# Homo sapiens P4HA3, Prolyl 4-hydroxylase subunit alpha-3

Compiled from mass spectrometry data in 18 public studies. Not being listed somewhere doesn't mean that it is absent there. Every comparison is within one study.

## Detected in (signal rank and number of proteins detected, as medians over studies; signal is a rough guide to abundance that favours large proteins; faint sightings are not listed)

* coronary artery smooth muscle cells | no. 1700 of 3800 (1 study)
* BT-549 cells | no. 2600 of 7500 (1 study)
* mesenchymal stem cells | no. 2100 of 5100 (2 studies, 1700 to 2600)
* hepatic stellate cells | no. 2600 of 6400 (1 study)
* bone marrow mesenchymal stem cells | no. 2400 of 4000 (1 study)
* blood outgrowth endothelial cells | no. 3800 of 8300 (1 study)
* umbilical vein endothelial cells | no. 3200 of 5500 (2 studies, 3000 to 3400)
* aortic endothelial cells | no. 3900 of 8600 (1 study)
* lung endothelial cells | no. 4000 of 8500 (1 study)
* kidney endothelial cells | no. 4000 of 8500 (1 study)
* brain endothelial cells | no. 4100 of 8500 (1 study)
* lentoid bodies | no. 4300 of 8700 (1 study)
* midbrain organoids | no. 3700 of 6300 (1 study)
* DKFZ-BT66 cells | no. 3600 of 5700 (1 study)
* aortic smooth muscle cells | no. 3400 of 5300 (1 study)
* cardiac endothelial cells | no. 4400 of 8400 (1 study)
* liver endothelial cells | no. 4500 of 8400 (1 study)
* HUVEC | no. 4700 of 8900 (2 studies, 3700 to 5600)

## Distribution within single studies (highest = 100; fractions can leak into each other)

* hepatic stellate cells 100, liver sinusoidal endothelial cells 11

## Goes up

* primary human kidney proximal tubular epithelial cells (hTECs) expanded in culture | TGF-β for 48 h (samples labelled tgfb_1ug) vs untreated | 1.3× (n=3)
* primary human kidney proximal tubular epithelial cells (hTECs) expanded in culture | TGF-β for 48 h (samples labelled tgfb_2ug) vs untreated | 1.3× (n=3)
* primary human retinal endothelial cells | miR-143 mimic vs scrambled control miRNA | 1.6× (n=4)
* human UM-Chor1 chordoma cells expressing Cas9 | TBXT-inhibiting DARPin D4 vs control DARPin E3_5, both with non-targeting sgRNA | quantified only in TBXT inhibition (n=3)

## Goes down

* cultured human brain endothelial cells | interferon gamma vs untreated | 2.6× (n=3)
* proliferative early-passage human IMR90 lung fibroblasts | serum starvation (0.01% FBS, 1 day) vs complete medium | 2.6× (n=3)
* primary human umbilical vein endothelial cells (HUVEC) cultured in vitro | 1 mM glyoxal (48 h) vs untreated | 1.8× (n=4)
* human umbilical vein endothelial cells (HUVEC) cultured under flow or static conditions | laminar shear stress vs static | 4.1× (n=4)
* human umbilical vein endothelial cells (HUVEC) cultured under flow or static conditions | laminar vs oscillatory shear stress | 3.4× (n=4)

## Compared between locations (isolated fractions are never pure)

* Homo sapiens | hepatic stellate cells vs hepatocytes | quantified only in Stellate cells (n=3)